# Whole-cell proteome of immortalized human podocytes, wild-type and GLA-knockout lysates combined [1-405 of 2435]

Podocytes are the specialized epithelial cells of the kidney glomerulus that form the filtration barrier, and they are a major site of injury in Fabry disease. Fabry disease is caused by loss of the lysosomal enzyme alpha-galactosidase A, encoded by GLA, which leads to lysosomal storage of globotriaosylceramide (Gb3). In this study, treating GLA-knockout podocytes with recombinant enzyme cleared Gb3 but did not resolve their lysosomal dysfunction, which was instead linked to accumulation of alpha-synuclein (SNCA); this challenges the view that removing Gb3 is sufficient. An immortalized male human podocyte line and CRISPR/Cas9-derived GLA-knockout subclones were metabolically labelled with stable-isotope amino acids (SILAC), and wild-type and knockout lysates were mixed in equal amounts. This page describes the combined mixture, not either genotype alone.

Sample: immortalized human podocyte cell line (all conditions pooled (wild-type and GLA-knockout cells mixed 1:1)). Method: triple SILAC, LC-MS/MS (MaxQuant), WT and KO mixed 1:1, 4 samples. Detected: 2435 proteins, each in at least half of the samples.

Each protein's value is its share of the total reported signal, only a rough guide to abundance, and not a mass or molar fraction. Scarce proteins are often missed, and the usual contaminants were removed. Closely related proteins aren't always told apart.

MYH9: 9.2%; ACTG1: 3.2%; AHNAK: 2.5%; TUBA1C: 2%; TUBB4B: 2%; PKM: 1.8%; GAPDH: 1.8%; ANXA2/ANXA2P2: 1.6%; TLN1: 1.3%; HSP90AB1: 1.3%; EEF1A1/EEF1A1P5: 1.2%; ENO1: 1.1%; FLNA: 1%, seen in 3 of 4; MSN: 1%.
PLEC: 0.96%; LDHA: 0.96%; KRT19: 0.96%; P4HB: 0.95%; EEF2: 0.95%; HSPA8: 0.93%; KRT8: 0.86%; CLTC: 0.77%; ANXA5: 0.69%; TUBB: 0.68%; TPM4: 0.67%; MYH10: 0.66%; TKT: 0.65%; FLNC: 0.65%.
ALDOA: 0.64%; HSP90AA1: 0.61%; PFN1: 0.58%; PPIA: 0.55%; VCL: 0.55%; YWHAZ: 0.54%; TPI1: 0.54%; PGK1: 0.53%; PRKDC: 0.52%; TAGLN2: 0.5%; MAP4: 0.49%; HSPA5: 0.48%; HSP90B1: 0.47%; GANAB: 0.45%.
PGAM1: 0.45%; GSTP1: 0.44%; LDHB: 0.43%; ATP5F1B: 0.42%; TAGLN: 0.41%; DYNC1H1: 0.4%; IQGAP1: 0.39%; VCP: 0.38%; SPTAN1: 0.38%; CSE1L: 0.36%; UBA1: 0.35%; MAP1B: 0.34%; ACTN1: 0.34%; CAP1: 0.33%.
EZR: 0.32%; TPM3: 0.32%; ATP5F1A: 0.31%; HSPD1: 0.3%; AKR1B1: 0.29%; PRDX1: 0.29%; ANXA6: 0.28%; EIF4A1: 0.28%; SPTBN1: 0.28%; HSPB1: 0.27%; ACLY: 0.27%; YWHAE: 0.26%; SLC25A6: 0.26%; RAN: 0.26%.
STAT1: 0.25%; NME2: 0.25%; ACTA1/ACTC1/ACTG2/…: 0.25%; CFL1: 0.25%; AHCY: 0.25%; UBA52: 0.24%; PDIA3: 0.24%; WDR1: 0.23%; PFKP: 0.22%; VIM: 0.21%; GDI2: 0.21%; CTSD: 0.2%; RRBP1: 0.2%; PPIB: 0.2%.
SOD2: 0.2%; CAND1: 0.19%; FLNB: 0.19%; UCHL1: 0.19%; KPNB1: 0.19%; LASP1: 0.19%; ITGB1: 0.19%; CALR: 0.19%; YWHAB: 0.18%; CNN2: 0.18%; MDH2: 0.18%; CANX: 0.18%; XRCC6: 0.18%; CLIC1: 0.18%.
MYL6: 0.17%; TUBB6: 0.17%; SERPINH1: 0.17%; FSCN1: 0.17%; PRKCSH: 0.16%; XRCC5: 0.16%; MTHFD1: 0.16%; NCL: 0.16%; MYOF: 0.16%; TUBB3: 0.16%; EEF1G: 0.16%; RPL4: 0.16%; CALD1: 0.16%; SEPTIN9: 0.16%.
NPM1: 0.16%; GPI: 0.15%; CKAP4: 0.15%; PDLIM1: 0.15%; TPM1: 0.15%; MYO1C: 0.15%; RPL6: 0.14%; KRT7: 0.14%; HNRNPK: 0.14%; SFPQ: 0.14%; KRT18: 0.14%; LRPPRC: 0.14%; RPL7A: 0.13%; CNN3: 0.13%.
RPLP0: 0.13%; ESYT1: 0.13%; HSPA9: 0.13%; RPSA: 0.13%; RPL7: 0.13%; ANXA4: 0.13%; EIF3A: 0.12%; PRDX6: 0.12%; CCT6A: 0.12%; GSN: 0.12%; LGALS1: 0.12%; CNN1: 0.12%; PDIA6: 0.12%; ANXA1: 0.12%.
HMGB1: 0.12%; PTBP1: 0.12%; NAMPT: 0.12%; P4HA2: 0.11%; IPO5: 0.11%; SEPTIN2: 0.11%; LRRC59: 0.11%; MYL12A: 0.11%; CD44: 0.11%; RPS2: 0.11%; RPL13: 0.11%; RPS4X: 0.11%; CCT8: 0.11%; COPA: 0.11%.
TUBB2A: 0.11%; PLS3: 0.11%; SEPTIN7: 0.11%; PABPC1: 0.11%; PDIA4: 0.11%; RPS8: 0.11%; RPL18: 0.11%; HNRNPU: 0.1%; RPS18: 0.1%; ACTN4: 0.1%; KTN1: 0.1%; EEF1D: 0.1%; PLIN3: 0.1%; CAPG: 0.1%.
MVP: 0.1%; PARK7: 0.099%; HSPA1A: 0.098%; ARHGAP1: 0.095%; PCNA: 0.095%; IDH2: 0.094%; RPS3A: 0.093%; FN1: 0.092%; ACADVL: 0.092%; CCT2: 0.092%; NIBAN2: 0.092%; EIF5A/EIF5AL1: 0.092%; PALLD: 0.09%; VAT1: 0.09%.
RPL10A: 0.089%; NONO: 0.088%; RPN1: 0.088%; LAMP1: 0.088%; CCT3: 0.087%; HSPA4: 0.087%; AARS1: 0.087%; AKR1A1: 0.086%; HDLBP: 0.086%; TALDO1: 0.085%; ALDH1B1: 0.085%; RPL15: 0.085%; RPS3: 0.083%; NNMT: 0.083%.
AP2B1: 0.083%; HNRNPM: 0.083%; GBE1: 0.082%; RPS9: 0.082%; MDH1: 0.082%; RPS13: 0.081%; RPN2: 0.08%; PRDX5: 0.079%; GCN1: 0.079%; FASN: 0.078%; RPL26: 0.078%; TPD52L2: 0.077%; FDXR: 0.076%; PPP2R1A: 0.076%.
RPL3: 0.076%; TP53I3: 0.076%; CLIC4: 0.076%; CTSB: 0.075%; CTNNA1: 0.074%; NCEH1: 0.074%; RACK1: 0.074%; RTN4: 0.073%; KIF5B: 0.073%; CCT7: 0.073%; RPL5: 0.072%; HYOU1: 0.072%; TGM2: 0.072%; EPRS1: 0.072%.
RPL23A: 0.072%; RPS17: 0.071%; PSMD2: 0.071%; TCP1: 0.071%; HNRNPD: 0.071%; SEC31A: 0.071%; EPPK1: 0.071%; COPB1: 0.07%; ACTR3: 0.07%; YWHAG: 0.069%; MAPRE1: 0.069%; RPS7: 0.069%; S100A11: 0.068%; PDCD6IP: 0.068%.
PRDX3: 0.068%; PHB2: 0.067%; CRYAB: 0.067%; ARF1/ARF3: 0.066%; PEBP1: 0.066%; SLC25A3: 0.066%; EEA1: 0.066%; CCT4: 0.065%; FHL2: 0.064%; DPYSL3: 0.064%; HNRNPA1/HNRNPA1L2: 0.064%; ARHGDIA: 0.064%; RPL19: 0.064%; ZYX: 0.064%.
S100A6: 0.063%; TUBA4A: 0.063%; TARS1: 0.063%; PHB1: 0.062%; DPYSL2: 0.062%; NAP1L1: 0.062%; ANP32B: 0.062%; EIF4G1: 0.062%; RCN1: 0.062%; NPEPPS: 0.062%; RPS6: 0.061%; YWHAH: 0.061%; CNDP2: 0.061%; HSPA4L: 0.061%.
TPT1: 0.061%; RPL17: 0.06%; COPG1: 0.06%; SEPTIN11: 0.058%; ERP29: 0.058%; PRDX2: 0.058%; RAB1A: 0.057%; RPL24: 0.057%; RPS25: 0.057%; RPS19: 0.057%; ENO2: 0.056%; SEC22B: 0.056%; LCP1: 0.056%; RPL10: 0.056%.
CCT5: 0.055%; EHD1: 0.055%; YWHAQ: 0.055%; DDX17: 0.054%; DDB1: 0.054%; CYB5R3: 0.054%; SLC25A5: 0.054%; CALU: 0.054%; HSP90AB2P: 0.054%; KHSRP: 0.054%; AP2A1: 0.053%; ACO1: 0.053%; PSMA2: 0.053%; RPL8: 0.053%.
GOT2: 0.053%; LMNA: 0.052%; USO1: 0.052%; HSPE1: 0.052%; STIP1: 0.052%; ITGA3: 0.051%; ALDH7A1: 0.051%; TPM2: 0.051%; RPS16: 0.051%; PSME2: 0.051%; RPLP2: 0.051%; ALDOC: 0.051%; CENPF: 0.05%; IPO7: 0.05%.
GGH: 0.05%; RPL11: 0.05%; IARS1: 0.05%; COTL1: 0.05%; VPS35: 0.049%; RPL14: 0.049%; RPS11: 0.049%; TRIM28: 0.048%; RPS23: 0.048%; RPS14: 0.048%; PYGB: 0.048%; ATP1A1: 0.048%; DHX9: 0.048%; PSME1: 0.047%.
TXNDC5: 0.047%; ATIC: 0.047%; LARS1: 0.047%; CAPZA1: 0.046%; ATP5PO: 0.046%; CMPK1: 0.046%; RPL9: 0.045%; RPL12: 0.045%; MYH14: 0.045%; ANXA3: 0.045%; TXNRD1: 0.045%; HEXB: 0.045%; NANS: 0.045%; RAB11B/RAB11A: 0.044%.
EIF6: 0.044%; MT-CO2: 0.044%; IKBIP: 0.044%; CAPZB: 0.044%; TUBA1A/TUBA3E: 0.044%; GLUD1/GLUD2: 0.043%; GARS1: 0.043%; HADHA: 0.043%; RPS20: 0.043%; STMN1: 0.043%; NAGK: 0.043%; RTCB: 0.042%; ETFA: 0.042%; BCAP31: 0.042%.
UBE2N/UBE2NL: 0.042%; MIF: 0.042%; TPP1: 0.042%; ITGAV: 0.041%; EPS8L2: 0.041%; AK1: 0.041%; TPR: 0.04%; CTSZ: 0.04%; RAP1B/RAP1BL: 0.04%; RAD50: 0.04%; TMED10: 0.04%; RPS5: 0.04%; PARP1: 0.04%; SND1: 0.04%.
RHOA: 0.04%; PGM1: 0.04%; XPO1: 0.04%; PCBP1: 0.04%; RARS1: 0.039%; ILF3: 0.039%; DCTN1: 0.039%; RPL27: 0.039%; PSMA7: 0.039%; SOD1: 0.039%; DDOST: 0.039%; HADH: 0.039%; PDLIM7: 0.039%; G3BP1: 0.039%.
CAPN2: 0.038%; GNB1: 0.038%; PGD: 0.038%; GSS: 0.038%; SCARB2: 0.038%; DDX1: 0.038%; RPL31: 0.038%; CAPNS1: 0.038%; FUCA1: 0.037%; SUPT16H: 0.037%; RANBP1: 0.037%; RAI14: 0.037%; ARPC4: 0.037%; RPS12: 0.037%.
GLO1: 0.037%; ST13/ST13P5/ST13P4: 0.037%; ERAP1: 0.037%; COPB2: 0.037%; RPS15A: 0.037%; PSMB1: 0.037%; NARS1: 0.037%; GLS: 0.037%; CS: 0.036%; PSMD11: 0.036%; LONP1: 0.036%; RPL27A: 0.036%; SYNCRIP: 0.036%.

The most abundant proteins are cytoskeletal and adhesion components, including non-muscle myosin IIA (MYH9), actin, tubulins, filamins, talin and vinculin, along with glycolytic enzymes and chaperones, as expected for adherent cultured cells. Simple-epithelial keratins 8 and 19 rank high, which is common in cultured podocyte lines. Because the cells are immortalized and grown in culture, their profile may differ from that of podocytes in the intact glomerulus.